**Homo sapiens ARHGEF9, Rho guanine nucleotide exchange factor 9**

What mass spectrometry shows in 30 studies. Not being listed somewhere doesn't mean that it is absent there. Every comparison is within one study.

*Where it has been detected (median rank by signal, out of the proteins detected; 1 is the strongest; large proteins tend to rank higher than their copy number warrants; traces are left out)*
• dentate gyrus: no. 1900 of 4900 (1 study)
• prefrontal cortex: no. 3000 of 8500 (1 study)
• frontal cortex: no. 2300 of 5300 (2 studies, 2200 to 2500)
• KCNR cells: no. 3300 of 8700 (1 study)
• MAST109 cells: no. 3300 of 8700 (1 study)
• occipital cortex: no. 2300 of 3800 (1 study)
• Mast97 cells: no. 3600 of 8700 (1 study)
• brain: no. 2500 of 3800 (1 study)
• temporal cortex: no. 3000 of 5300 (1 study)
• cerebral cortex: no. 3100 of 5600 (1 study)
• iPSC-derived cortical neurons: no. 2900 of 4600 (1 study)
• CA1 region of hippocampus: no. 3200 of 5300 (1 study)
• hippocampal graft (Homo sapiens with Mus musculus): no. 3900 of 7600 (1 study)
• perirhinal cortex: no. 3200 of 4900 (1 study)
• hippocampus: no. 3300 of 5000 (2 studies, 2900 to 3700)
• medulloblastoma: no. 4400 of 8200 (1 study)
• medulloblastoma tumor: no. 4500 of 8300 (1 study)
• blastocyst: no. 3700 of 5800 (1 study)
• white matter: no. 4400 of 6900 (1 study)
• induced pluripotent stem cells: no. 5100 of 7800 (1 study)
• iPSC-derived dopaminergic neurons: no. 5900 of 8800 (1 study)
• induced neurons: no. 6000 of 8700 (2 studies, 5300 to 6800)
• embryoid bodies: no. 6300 of 9500 (1 study)
• Merkel cell carcinoma xenograft tumor (Homo sapiens with Mus musculus): no. 7300 of 11000 (1 study)
• iPSC-derived cardiomyocytes: no. 7600 of 11000 (1 study)

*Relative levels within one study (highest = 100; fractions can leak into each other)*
• P30-OHKUBO cells 100, LC4-1 cells 83, Kasumi-9 cells 75, COG-LL-394h cells 57, down to MOLT-17 cells 7

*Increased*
• gefitinib (48 h) vs untreated, both with BCL6 siRNA — human A431 epidermoid carcinoma cells — 1.4x (n=3)
• cortical organoids (BrainPhys medium) vs undifferentiated iPSCs — 10-week cortical organoids differentiated from human induced pluripotent stem cells vs human induced pluripotent stem cells (UCLiOO017-A-1 line) — 1.8x (n=3)
• day 40 neurons vs undifferentiated iPSCs — human iPSC-derived NGN2-induced glial-free excitatory neurons (igNeurons) differentiated from iPSCs — 1.6x (n=3)
• 2 days after wounding vs 1 day after wounding — full-thickness skin biopsies from leg wounds of healthy older adults — 1.6x (n=14)

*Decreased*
• embryoid body differentiation vs undifferentiated stem cells — embryoid bodies differentiated from human H9 embryonic stem cells vs human H9 embryonic stem cells — 1.6x (n=3)
• embryoid body differentiation vs undifferentiated stem cells — embryoid bodies differentiated from human HS980 embryonic stem cells vs human HS980 embryonic stem cells — 2.7x (n=3)
• day 1 vs day 0 of neuronal differentiation — H9 human embryonic stem cells differentiating into induced neurons by NGN2 induction — 1.4x (n=2)
• day 2 vs day 0 of neuronal differentiation — H9 human embryonic stem cells differentiating into induced neurons by NGN2 induction — 2x (n=2)
• day 4 vs day 0 of neuronal differentiation — H9 human embryonic stem cells differentiating into induced neurons by NGN2 induction — 2.3x (n=2)
• day 6 vs day 0 of neuronal differentiation — H9 human embryonic stem cells differentiating into induced neurons by NGN2 induction — 1.9x (n=2); this study has 3 more such comparisons
• 9 days of differentiation vs undifferentiated iPSCs — human iPSC-derived NGN2-induced glial-free excitatory neurons (igNeurons) differentiated from iPSCs — 1.6x (n=3)
• day 17 of differentiation vs day 0 — human induced pluripotent stem cells differentiated into keratinocytes in culture — quantified only in Day 0 (n=5)
• 4 days vs 0 min of differentiation — human pluripotent stem cells differentiating into cerebral organoids — 1.7x (n=4)
• 8 days vs 0 min of differentiation — human pluripotent stem cells differentiating into cerebral organoids — 1.7x (n=4)

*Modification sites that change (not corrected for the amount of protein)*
• S113 phosphorylation (O43307): kinase-dead DYRK1A(K188R)-SFB vs wild-type DYRK1A-SFB overexpression — human RPE-1 retinal pigment epithelial cells — 1.4x lower (n=4)
• S502 phosphorylation (O43307): 10% serum (10 min) vs untreated — human cardiac myocytes (HCM) in culture — 2.4x lower (n=4)